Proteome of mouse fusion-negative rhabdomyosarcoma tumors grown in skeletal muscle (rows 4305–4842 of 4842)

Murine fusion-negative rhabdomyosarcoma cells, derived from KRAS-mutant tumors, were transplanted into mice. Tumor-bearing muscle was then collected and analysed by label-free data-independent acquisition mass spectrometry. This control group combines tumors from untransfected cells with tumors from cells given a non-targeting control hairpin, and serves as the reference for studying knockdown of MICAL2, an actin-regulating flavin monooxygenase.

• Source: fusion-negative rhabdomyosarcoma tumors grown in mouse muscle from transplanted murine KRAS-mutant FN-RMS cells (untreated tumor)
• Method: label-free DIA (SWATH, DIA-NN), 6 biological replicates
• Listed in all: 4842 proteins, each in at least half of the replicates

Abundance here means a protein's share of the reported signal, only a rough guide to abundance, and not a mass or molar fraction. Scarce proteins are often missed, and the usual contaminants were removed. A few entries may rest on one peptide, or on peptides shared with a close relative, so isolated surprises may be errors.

Smyd3 [Q9CWR2]: 13 ppm; Mrpl3 [Q99N95]: 13 ppm; Ankrd28 [Q505D1]: 13 ppm; H2-DMb2 [Q31099]: 13 ppm; Mlh1 [Q9JK91]: 13 ppm; Smpd2 [O70572]: 13 ppm; Tgm6 [Q8BM11]: 13 ppm; Hsdl2 [Q2TPA8]: 13 ppm; Igkv17-121 [A0A075B5J9]: 13 ppm; Rnaseh2c [Q9CQ18]: 13 ppm; Aamdc [Q8R0P4]: 13 ppm; Rab11fip5 [Q8R361]: 13 ppm; Minpp1 [Q9Z2L6]: 12 ppm.
Cth [Q8VCN5]: 12 ppm; Mospd2 [Q9CWP6]: 12 ppm; Cetn2/Cetn1 [Q9R1K9]: 12 ppm; Dnajc17 [Q91WT4]: 12 ppm; Fbxo3 [Q9DC63]: 12 ppm; Lsm14b [Q8CGC4]: 12 ppm; Mff [Q6PCP5]: 12 ppm; Cmss1 [Q9CZT6]: 12 ppm; Ube2b [P63147]: 12 ppm; Kifbp [Q6ZPU9]: 12 ppm; Lipa [Q9Z0M5]: 12 ppm; Txnrd2 [Q9JLT4]: 12 ppm; Atg5 [Q99J83]: 12 ppm.
Nfya [P23708]: 12 ppm; Igkv5-39 [A0A075B5M7]: 12 ppm; Cdc40 [Q9DC48]: 12 ppm; Yrdc [Q3U5F4]: 12 ppm; Commd6 [Q3V4B5]: 12 ppm; Riok2 [Q9CQS5]: 12 ppm; Tbcel [Q8C5W3]: 12 ppm; Ighv1-31 [A0A075B5V1]: 12 ppm; Mrpl13 [Q9D1P0]: 12 ppm; Cnep1r1 [Q3UJ81]: 12 ppm; Mphosph10 [Q810V0]: 12 ppm; Trim21 [Q62191]: 12 ppm; Retreg3 [Q9CQV4]: 12 ppm.
Washc5 [Q8C2E7]: 12 ppm; Washc3 [Q9CR27]: 12 ppm; Fcf1 [Q9CTH6]: 12 ppm; Mbtd1 [Q6P5G3]: 12 ppm; Fyb1 [O35601]: 12 ppm; Ilvbl [Q8BU33]: 12 ppm; Rap2a [Q80ZJ1]: 12 ppm; Lpar1 [P61793]: 12 ppm; Rpp38 [Q80UU2]: 12 ppm; Mrps10 [Q80ZK0]: 12 ppm; Tcf25 [Q8R3L2]: 12 ppm; Macrod1 [Q922B1]: 12 ppm; Tor1a [Q9ER39]: 12 ppm.
Pank4 [Q80YV4]: 12 ppm; Wdr55 [Q9CX97]: 12 ppm; Fez2 [Q6TYB5]: 11 ppm; Crtc2 [Q3U182]: 11 ppm; Atpaf2 [Q91YY4]: 11 ppm; Thbd [P15306]: 11 ppm; Wdr45 [Q91VM3]: 11 ppm; Ly75 [Q60767]: 11 ppm; Sra1 [Q80VJ2]: 11 ppm; Upf2 [A2AT37]: 11 ppm; Cwc25 [Q9DBF7]: 11 ppm; Cdk17 [Q8K0D0]: 11 ppm; Tmf1 [B9EKI3]: 11 ppm.
Acox1 [Q9R0H0]: 11 ppm; Med24 [Q99K74]: 11 ppm; H2-M3 [Q31093]: 11 ppm; Smarca2 [Q6DIC0]: 11 ppm; Plpp1 [Q61469]: 11 ppm; Ubac1 [Q8VDI7]: 11 ppm; Bnip2 [O54940]: 11 ppm; Wdr37 [Q8CBE3]: 11 ppm; Dph1 [Q5NCQ5]: 11 ppm; Naa35 [Q6PHQ8]: 11 ppm; mt-Nd2 [P03893]: 11 ppm; Neu1 [O35657]: 11 ppm; Uqcc1 [Q9CWU6]: 11 ppm.
Gla [P51569]: 11 ppm; Gpld1 [O70362]: 11 ppm; Dars2 [Q8BIP0]: 11 ppm; Nfyb [P63139]: 11 ppm; Ddx49 [Q4FZF3]: 11 ppm; Glmn [Q8BZM1]: 11 ppm; Foxred1 [Q3TQB2]: 11 ppm; Pcid2 [Q8BFV2]: 11 ppm; Ugt1a6 [Q64435]: 11 ppm; Hectd3 [Q3U487]: 11 ppm; Saa2 [P05367]: 11 ppm; Tcf12 [Q61286]: 11 ppm; Ints4 [Q8CIM8]: 11 ppm.
Fam20b [Q8VCS3]: 11 ppm; Kti12 [Q9D1R2]: 11 ppm; Coq7 [P97478]: 11 ppm; C8a [Q8K182]: 11 ppm; Sgcb [P82349]: 11 ppm; Stk25 [Q9Z2W1]: 11 ppm; Ly6c1 [P0CW02]: 11 ppm; Gfm2 [Q8R2Q4]: 11 ppm; Noa1 [Q9JJG9]: 11 ppm; Mtif2 [Q91YJ5]: 10 ppm; Ikbkg [O88522]: 10 ppm; Man2a2 [Q8BRK9]: 10 ppm; Kif13b [A0A286YCV9]: 10 ppm.
Ddx10 [Q80Y44]: 10 ppm; Ndufaf3 [Q9JKL4]: 10 ppm; Tmt1a [Q8C6B0]: 10 ppm; Sbf1 [Q6ZPE2]: 10 ppm; Gstk1 [Q9DCM2]: 10 ppm; Arhgap25 [Q8BYW1]: 10 ppm; Coq3 [Q8BMS4]: 10 ppm; Ccdc134 [Q8C7V8]: 10 ppm; Pole3 [Q9JKP7]: 10 ppm; Akap12 [Q9WTQ5]: 10 ppm; Cbr3 [Q8K354]: 10 ppm; Asap1 [Q9QWY8]: 10 ppm; Mindy3 [Q9CV28]: 10 ppm.
Sts [P50427]: 10 ppm; Sap30bp [Q02614]: 10 ppm; Cog7 [Q3UM29]: 10 ppm; Eed [Q921E6]: 10 ppm; Tmem223 [Q9CQE2]: 10 ppm; Otud4 [B2RRE7]: 10 ppm; Epx [P49290]: 10 ppm; Dpy19l3 [Q71B07]: 10 ppm; Myl2 [P51667]: 10 ppm; Prmt7 [Q922X9]: 10 ppm; Arhgap10 [Q6Y5D8]: 10 ppm; Ano10 [Q8BH79]: 10 ppm; Ptcd2 [Q8R3K3]: 10 ppm.
Pfdn6 [Q03958]: 10 ppm; Mrpl57 [Q9CQF8]: 10 ppm; Rnf14 [Q9JI90]: 10 ppm; Sephs2 [P97364]: 10 ppm; Pgs1 [Q8BHF7]: 9.9 ppm; Swi5 [Q8K3D3]: 9.9 ppm; Orc3 [Q9JK30]: 9.9 ppm; Cnot6l [Q8VEG6]: 9.9 ppm; Mipep [A6H611]: 9.9 ppm; Armc8 [Q9DBR3]: 9.8 ppm; Bcas3 [Q8CCN5]: 9.8 ppm; Ptpre [P49446]: 9.7 ppm; Haus4 [Q8BFT2]: 9.7 ppm.
Ltv1 [Q6NSQ7]: 9.7 ppm; Timm17a [Q9Z0V8]: 9.6 ppm; Srbd1 [Q497V5]: 9.6 ppm; Patl1 [Q3TC46]: 9.6 ppm; Stambpl1 [Q76N33]: 9.6 ppm; Xrcc4 [Q924T3]: 9.5 ppm; Ubac2 [Q8R1K1]: 9.5 ppm; Yes1 [Q04736]: 9.5 ppm; Afg3l1 [Q920A7]: 9.5 ppm; Arb2a [Q3TNH5]: 9.5 ppm; Prxl2a [Q9CYH2]: 9.5 ppm; Evi2b [Q8VD58]: 9.5 ppm; Igkv8-21 [A0A075B5N4]: 9.5 ppm.
H2-Q7 [P14429]: 9.4 ppm; Sdf2 [Q9DCT5]: 9.4 ppm; Zc3h4 [Q6ZPZ3]: 9.4 ppm; Nt5dc1 [Q8C5P5]: 9.4 ppm; Prnp [P04925]: 9.4 ppm; Lrrc57 [Q9D1G5]: 9.4 ppm; Rnaseh2b [Q80ZV0]: 9.3 ppm; Arih2 [Q9Z1K6]: 9.3 ppm; Acss2 [Q9QXG4]: 9.3 ppm; Wtap [Q9ER69]: 9.3 ppm; Nr3c1 [P06537]: 9.2 ppm; Zmym2 [Q9CU65]: 9.2 ppm; Ireb2 [Q811J3]: 9.1 ppm.
Rptor [Q8K4Q0]: 9.1 ppm; Mup18/Mup6/Mup11 [A2BIM8]: 9.1 ppm; Acp5 [Q05117]: 9.1 ppm; Nrp2 [O35375]: 9.1 ppm; Rem1 [O35929]: 9.1 ppm; Mtpap [Q9D0D3]: 9 ppm; Creg1 [O88668]: 9 ppm; Mocs2 [Q9Z223]: 9 ppm; Slc39a10 [Q6P5F6]: 9 ppm; Mcat [Q8R3F5]: 9 ppm; Slc38a1 [Q8K2P7]: 9 ppm; Slc38a7 [Q8BWH0]: 8.9 ppm; Lix1l [Q8BQ89]: 8.9 ppm.
Wdr73 [Q9CWR1]: 8.9 ppm; Txndc15 [Q6P6J9]: 8.9 ppm; Mt2 [P02798]: 8.9 ppm; Vps53 [Q8CCB4]: 8.8 ppm; Azgp1 [Q64726]: 8.8 ppm; Cdkn1b [P46414]: 8.8 ppm; Jmy [Q9QXM1]: 8.8 ppm; Sp3 [O70494]: 8.8 ppm; Mrps25 [Q9D125]: 8.7 ppm; Tbxas1 [P36423]: 8.7 ppm; Zc3h7b [F8VPP8]: 8.7 ppm; Plpp3 [Q99JY8]: 8.7 ppm; Man2c1 [Q91W89]: 8.7 ppm.
Znf326 [O88291]: 8.7 ppm; Pom121 [Q8K3Z9]: 8.7 ppm; Plaur [P35456]: 8.7 ppm; Smad1 [P70340]: 8.7 ppm; Tbc1d2b [Q3U0J8]: 8.7 ppm; Crat [P47934]: 8.6 ppm; Hmgn2 [P09602]: 8.6 ppm; mt-Co3 [P00416]: 8.6 ppm; Nelfcd [Q922L6]: 8.6 ppm; Vps33b [P59016]: 8.6 ppm; Caap1 [Q8VDY9]: 8.6 ppm; Fyttd1 [Q91Z49]: 8.6 ppm; Lgalsl [Q8VED9]: 8.6 ppm.
Rps6ka4 [Q9Z2B9]: 8.6 ppm; Taf9 [Q8VI33]: 8.6 ppm; Tssc4 [Q9JHE7]: 8.6 ppm; Gga2 [Q6P5E6]: 8.5 ppm; Sp1 [O89090]: 8.5 ppm; Ctdspl2 [Q8BG15]: 8.4 ppm; Dglucy [Q8BH86]: 8.4 ppm; Steap1 [Q9CWR7]: 8.4 ppm; Slc11a2 [P49282]: 8.4 ppm; Abcg2 [Q7TMS5]: 8.3 ppm; Scyl2 [Q8CFE4]: 8.3 ppm; Gps2 [Q921N8]: 8.3 ppm; Ncapg2 [Q6DFV1]: 8.3 ppm.
H2-T23 [P06339]: 8.2 ppm; Zc3h18 [Q0P678]: 8.2 ppm; Aplp2 [Q06335]: 8.2 ppm; Eif1ad [Q3THJ3]: 8.2 ppm; Ighv14-1 [A0A075B5S3]: 8.2 ppm; Gosr1 [O88630]: 8.2 ppm; Mta3 [Q924K8]: 8.2 ppm; Bud23 [Q9CY21]: 8.1 ppm; Icam1 [P13597]: 8.1 ppm; Ankrd52 [Q8BTI7]: 8 ppm; Srxn1 [Q9D975]: 8 ppm; Abhd11 [Q8K4F5]: 8 ppm; Mcpt2 [P15119]: 7.9 ppm.
Card19 [Q9D1I2]: 7.9 ppm; Mrpl34 [Q99N91]: 7.9 ppm; Ripk2 [P58801]: 7.9 ppm; Unk [Q8BL48]: 7.9 ppm; Aif1l [Q9EQX4]: 7.8 ppm; Alkbh5 [Q3TSG4]: 7.8 ppm; Cpb2 [Q9JHH6]: 7.8 ppm; Pdlim3 [O70209]: 7.8 ppm; Serpine2 [Q07235]: 7.7 ppm; Foxp4 [Q9DBY0]: 7.7 ppm; Afm [O89020]: 7.7 ppm; Golga4 [Q91VW5]: 7.7 ppm; Aatf [Q9JKX4]: 7.7 ppm.
Camkk2 [Q8C078]: 7.7 ppm; Coq8b [Q566J8]: 7.6 ppm; Gtf2h4 [O70422]: 7.6 ppm; Ubap1 [Q8BH48]: 7.6 ppm; Usp46 [P62069]: 7.6 ppm; Col15a1 [O35206]: 7.6 ppm; Nelfa [Q8BG30]: 7.6 ppm; Ube4a [E9Q735]: 7.6 ppm; Gpx7 [Q99LJ6]: 7.6 ppm; Orc6 [Q9WUJ8]: 7.5 ppm; Scnm1 [Q8K136]: 7.5 ppm; Pip5k1a [P70182]: 7.5 ppm; Nsmce3 [Q9CPR8]: 7.5 ppm.
Gtf2h2 [Q9JIB4]: 7.5 ppm; Tspan31 [Q9CQ88]: 7.5 ppm; Scly [Q9JLI6]: 7.5 ppm; Serpind1 [P49182]: 7.5 ppm; Elmod2 [Q8BGF6]: 7.4 ppm; Reep6 [Q9JM62]: 7.4 ppm; Kifap3 [P70188]: 7.4 ppm; Slc7a6os [Q7TPE5]: 7.4 ppm; Eif4e2 [Q8BMB3]: 7.4 ppm; Sash3 [Q8K352]: 7.4 ppm; Zzef1 [Q5SSH7]: 7.3 ppm; Ace [P09470]: 7.3 ppm; Rftn1 [Q6A0D4]: 7.3 ppm.
Bhmt [O35490]: 7.3 ppm; Smad3 [Q8BUN5]: 7.3 ppm; Arhgap35 [Q91YM2]: 7.3 ppm; Dmap1 [Q9JI44]: 7.2 ppm; Sde2 [Q8K1J5]: 7.2 ppm; Atf7 [Q8R0S1]: 7.2 ppm; Ddx31 [Q6NZQ2]: 7.2 ppm; Tars3 [Q8BLY2]: 7.2 ppm; Nck2 [O55033]: 7.2 ppm; Flad1 [Q8R123]: 7.1 ppm; Rrp7a [Q9D1C9]: 7.1 ppm; Atp6v0a2 [P15920]: 7.1 ppm; Med15 [Q924H2]: 7.1 ppm.
Tia1 [P52912]: 7.1 ppm; Pip4k2a [O70172]: 7.1 ppm; Txnrd3 [Q99MD6]: 7.1 ppm; Timm17b [Q9Z0V7]: 7.1 ppm; Oaf [Q8QZR4]: 7 ppm; Samd4b [Q80XS6]: 7 ppm; Mex3d [Q3UE17]: 7 ppm; Gatad2a [Q8CHY6]: 7 ppm; Diablo [Q9JIQ3]: 6.9 ppm; Ercc6l [Q8BHK9]: 6.9 ppm; Gpcpd1 [Q8C0L9]: 6.9 ppm; Chm [Q9QXG2]: 6.9 ppm; Ehmt1 [Q5DW34]: 6.9 ppm.
Sspn [Q62147]: 6.8 ppm; Timeless [Q9R1X4]: 6.8 ppm; Glmp [Q9JHJ3]: 6.8 ppm; Cmc2 [Q8K199]: 6.8 ppm; Lama2 [Q60675]: 6.8 ppm; Sord [Q64442]: 6.8 ppm; Helb [Q6NVF4]: 6.8 ppm; Pxk [Q8BX57]: 6.7 ppm; Mcl1 [P97287]: 6.7 ppm; Nacc1 [Q7TSZ8]: 6.7 ppm; Ttc9c [Q810A3]: 6.7 ppm; Fuca1 [Q99LJ1]: 6.7 ppm; Arpc1a [Q9R0Q6]: 6.6 ppm.
Chaf1b [Q9D0N7]: 6.6 ppm; Pcbp3 [P57722]: 6.6 ppm; Cmtm7 [Q9ESD6]: 6.6 ppm; Sec61a2 [Q9JLR1]: 6.5 ppm; Prtn3 [Q61096]: 6.5 ppm; Trio [Q0KL02]: 6.4 ppm; Fahd1 [Q8R0F8]: 6.4 ppm; Ahctf1 [Q8CJF7]: 6.4 ppm; Oplah [Q8K010]: 6.4 ppm; Ptpmt1 [Q66GT5]: 6.4 ppm; Exoc5 [Q3TPX4]: 6.4 ppm; Spryd7 [Q3TFQ1]: 6.4 ppm; Gnpat [P98192]: 6.3 ppm.
Ankhd1 [E9PUR0]: 6.3 ppm; Serpinb2 [P12388]: 6.3 ppm; Bcr [Q6PAJ1]: 6.3 ppm; Fbxo4 [Q8CHQ0]: 6.3 ppm; Relb [Q04863]: 6.3 ppm; Hfe [P70387]: 6.3 ppm; Cdc42ep1 [Q91W92]: 6.3 ppm; Znf428 [Q8C1M2]: 6.3 ppm; Pusl1 [A2ADA5]: 6.3 ppm; Rbp4 [Q00724]: 6.2 ppm; Rngtt [O55236]: 6.2 ppm; Dym [Q8CHY3]: 6.1 ppm; Mrps31 [Q61733]: 6.1 ppm.
Trip4 [Q9QXN3]: 6.1 ppm; Fam177a1 [Q8BR63]: 6.1 ppm; Yif1a [Q91XB7]: 6 ppm; Slc35b1 [P97858]: 6 ppm; Rps19bp1 [Q8C6B9]: 6 ppm; Bub1b [Q9Z1S0]: 6 ppm; Ddrgk1 [Q80WW9]: 6 ppm; Usp18 [Q9WTV6]: 6 ppm; Dhps [Q3TXU5]: 5.9 ppm; Pex5 [O09012]: 5.9 ppm; Chchd4 [Q8VEA4]: 5.9 ppm; Maip1 [Q8BHE8]: 5.8 ppm; Pip4k2c [Q91XU3]: 5.8 ppm.
Rftn2 [Q8CHX7]: 5.7 ppm; Runx1 [Q03347]: 5.7 ppm; Hint2 [Q9D0S9]: 5.7 ppm; Pdzd8 [B9EJ80]: 5.6 ppm; Mrpl33 [Q9CQP0]: 5.6 ppm; Bloc1s4 [Q8VED2]: 5.6 ppm; Rabep1 [O35551]: 5.6 ppm; Rassf2 [Q8BMS9]: 5.6 ppm; Osbpl2 [Q8BX94]: 5.6 ppm; Slx9 [P58468]: 5.5 ppm; Dhx8 [A2A4P0]: 5.5 ppm; Hsd11b1 [P50172]: 5.5 ppm; Phf3 [B2RQG2]: 5.5 ppm.
Dph5 [Q9CWQ0]: 5.5 ppm; Smc5 [Q8CG46]: 5.4 ppm; Morc2a [Q69ZX6]: 5.4 ppm; Coa6 [Q8BGD8]: 5.4 ppm; Ankrd10 [Q99LW0]: 5.4 ppm; Mospd1 [Q8VEL0]: 5.4 ppm; Tor2a [Q8R1J9]: 5.4 ppm; Ccny [Q8BGU5]: 5.3 ppm; Gcc1 [Q9D4H2]: 5.3 ppm; Mfn1 [Q811U4]: 5.3 ppm; Fastkd2 [Q922E6]: 5.3 ppm; Nars2 [Q8BGV0]: 5.2 ppm; Phaf1 [Q922R1]: 5.2 ppm.
Prorsd1 [Q9D820]: 5.2 ppm; Htra1 [Q9R118]: 5.2 ppm; Smpd1 [Q04519]: 5.1 ppm; Zswim8 [Q3UHH1]: 5.1 ppm; Itpr1 [P11881]: 5 ppm; Pip5k1c [O70161]: 5 ppm; Clptm1l [Q8BXA5]: 5 ppm; Epn3 [Q91W69]: 5 ppm; Ifrd2 [Q9D8U0]: 5 ppm; Inpp5b [Q8K337]: 5 ppm; Ednra [Q61614]: 4.9 ppm; Edem3 [Q2HXL6]: 4.9 ppm; R3hcc1 [Q8BSI6]: 4.9 ppm.
Ppp4r3b [Q922R5]: 4.9 ppm; Dhdh [Q9DBB8]: 4.8 ppm; Mars2 [Q499X9]: 4.8 ppm; Agap3 [Q8VHH5]: 4.8 ppm; Pi4ka [E9Q3L2]: 4.8 ppm; Kif2c [Q922S8]: 4.7 ppm; Rab11a [P62492]: 4.7 ppm; S100a16 [Q9D708]: 4.7 ppm; Lpcat4 [Q6NVG1]: 4.7 ppm; Rtf2 [Q99K95]: 4.7 ppm; Ipo13 [Q8K0C1]: 4.7 ppm; Sp110 [Q8BVK9]: 4.7 ppm; Q9CYI0 (Protein Njmu-R1): 4.7 ppm.
Them6 [Q80ZW2]: 4.7 ppm; Yeats2 [Q3TUF7]: 4.6 ppm; Fosl1 [P48755]: 4.6 ppm; Wdr44 [Q6NVE8]: 4.6 ppm; Trim3 [Q9R1R2]: 4.6 ppm; D17h6s53e [Q9Z1R4]: 4.5 ppm; Arhgap30 [Q640N3]: 4.5 ppm; Mau2 [Q9D2X5]: 4.5 ppm; Carmil1 [Q6EDY6]: 4.5 ppm; Znf830 [Q8R1N0]: 4.4 ppm; Sfxn2 [Q925N2]: 4.4 ppm; Csgalnact2 [Q8C1F4]: 4.4 ppm; Retreg2 [Q6NS82]: 4.3 ppm.
Arnt [P53762]: 4.3 ppm; Jam3 [Q9D8B7]: 4.3 ppm; Taf5 [Q8C092]: 4.3 ppm; Mocs3 [A2BDX3]: 4.3 ppm; Cuedc2 [Q9CXX9]: 4.3 ppm; Acp3 [Q8CE08]: 4.3 ppm; Tdp1 [Q8BJ37]: 4.2 ppm; Suox [Q8R086]: 4.2 ppm; Arfrp1 [Q8BXL7]: 4.2 ppm; Myl9 [Q9CQ19]: 4.2 ppm; Dgkz [Q80UP3]: 4.2 ppm; Scfd2 [Q8BTY8]: 4.2 ppm; Kif1c [O35071]: 4.2 ppm.
Tgfb1i1 [Q62219]: 4.2 ppm; Tsc22d1 [P62500]: 4.2 ppm; Cdkn2a [Q64364]: 4.1 ppm; Rassf1 [Q99MK9]: 4.1 ppm; Sidt2 [Q8CIF6]: 4.1 ppm; Isg20l2 [Q3U1G5]: 4.1 ppm; Setd6 [Q9CWY3]: 4.1 ppm; Selenow [P63300]: 4 ppm; Gdap2 [Q9DBL2]: 4 ppm; Tacc1 [Q6Y685]: 4 ppm; Timm8b [P62077]: 3.9 ppm; Glt8d1 [Q6NSU3]: 3.8 ppm; Cyth4 [Q80YW0]: 3.8 ppm.
Syne2 [Q6ZWQ0]: 3.8 ppm; Tbl1xr1 [Q8BHJ5]: 3.8 ppm; Siae [P70665]: 3.8 ppm; Tdrd3 [Q91W18]: 3.8 ppm; Arid2 [E9Q7E2]: 3.7 ppm; Ythdf2 [Q91YT7]: 3.7 ppm; Naalad2 [Q9CZR2]: 3.7 ppm; Tut7 [Q5BLK4]: 3.6 ppm; Ddx51 [Q6P9R1]: 3.6 ppm; Slc2a3 [P32037]: 3.6 ppm; Stx16 [Q8BVI5]: 3.6 ppm; Mvk [Q9R008]: 3.6 ppm; Sars2 [Q9JJL8]: 3.5 ppm.
Timm9 [Q9WV98]: 3.5 ppm; Alg3 [Q8K2A8]: 3.5 ppm; Gemin8 [Q8BHE1]: 3.5 ppm; Lemd3 [Q9WU40]: 3.5 ppm; Cr1l [Q64735]: 3.5 ppm; Sdf4 [Q61112]: 3.5 ppm; Abhd5 [Q9DBL9]: 3.4 ppm; Zeb2 [Q9R0G7]: 3.3 ppm; Slc30a5 [Q8R4H9]: 3.3 ppm; Mapk8 [Q91Y86]: 3.3 ppm; Polr3f [Q921X6]: 3.3 ppm; Nudt7 [Q99P30]: 3.3 ppm; Tax1bp1 [Q3UKC1]: 3.3 ppm.
Gxylt2 [Q810K9]: 3.3 ppm; Orc4 [O88708]: 3.3 ppm; Rabgap1l [A6H6A9]: 3.2 ppm; Anks1a [P59672]: 3.2 ppm; Irf5 [P56477]: 3.1 ppm; Terf2 [O35144]: 3 ppm; Trim24 [Q64127]: 3 ppm; C1s1 [Q8CG14]: 3 ppm; Exog [Q8C163]: 3 ppm; Rnf123 [Q5XPI3]: 3 ppm; Pik3c2a [Q61194]: 2.9 ppm; Prx [O55103]: 2.9 ppm; Tm4sf1 [Q64302]: 2.9 ppm.
Dhrs13 [Q5SS80]: 2.9 ppm; Ccdc86 [Q9JJ89]: 2.9 ppm; Pitpnm1 [O35954]: 2.9 ppm; Slc1a4 [O35874]: 2.8 ppm; Ccdc137 [Q8R0K4]: 2.8 ppm; Arhgap5 [P97393]: 2.7 ppm; Tgfb3 [P17125]: 2.7 ppm; Kdm2a [P59997]: 2.7 ppm; Chuk [Q60680]: 2.7 ppm; B4galnt1 [Q09200]: 2.7 ppm; Ncapd3 [Q6ZQK0]: 2.7 ppm; Chchd6 [Q91VN4]: 2.6 ppm; Exoc6b [A6H5Z3]: 2.6 ppm.
Top2a [Q01320]: 2.6 ppm; Leprotl1 [Q9CQ74]: 2.5 ppm; Naa16 [Q9DBB4]: 2.5 ppm; Gap43 [P06837]: 2.5 ppm; Sgsh [Q9EQ08]: 2.4 ppm; LRWD1 [Q8BUI3]: 2.4 ppm; mt-Nd3 [P03899]: 2.4 ppm; Ift27 [Q9D0P8]: 2.4 ppm; Tdrd7 [Q8K1H1]: 2.3 ppm; Cpn2 [Q9DBB9]: 2.3 ppm; Fahd2a [Q3TC72]: 2.2 ppm; Phf23 [Q8BSN5]: 2.2 ppm; Ccdc51 [Q3URS9]: 2.2 ppm.
Fbxw11 [Q5SRY7]: 2.1 ppm; Hspb3 [Q9QZ57]: 2.1 ppm; Slc35e1 [Q8CD26]: 2 ppm; Tst [P52196]: 2 ppm; Sema4c [Q64151]: 2 ppm; Ap4s1 [Q9WVL1]: 1.9 ppm; Gsdme [Q9Z2D3]: 1.9 ppm; Abcc4 [E9Q236]: 1.8 ppm; Asb6 [Q91ZU1]: 1.8 ppm; Itfg1 [Q99KW9]: 1.8 ppm; Plcd1 [Q8R3B1]: 1.8 ppm; Abhd13 [Q80UX8]: 1.8 ppm; Atpaf1 [Q811I0]: 1.7 ppm.
Clcn7 [O70496]: 1.7 ppm; Ciao3 [Q7TMW6]: 1.7 ppm; Grpel2 [O88396]: 1.6 ppm; Txnip [Q8BG60]: 1.5 ppm; Arhgef25 [Q9CWR0]: 1.5 ppm; Mtfr1l [Q9CWE0]: 1.5 ppm; Septin1 [P42209]: 1.4 ppm; Orc5 [Q9WUV0]: 1.4 ppm; Lipe [P54310]: 1.4 ppm; Sphk2 [Q9JIA7]: 1.1 ppm; Mphosph8 [Q3TYA6]: 1.1 ppm; Heatr6 [Q6P1G0]: 1.1 ppm; Adap1 [E9PY16]: 1 ppm.
Cstf2t [Q8C7E9]: 0.88 ppm; Rnf170 [Q8CBG9]: 0.86 ppm; Mt1 [P02802]: 0.85 ppm; Eif4enif1 [Q9EST3]: 0.77 ppm; Atg4a [Q8C9S8]: 0.56 ppm.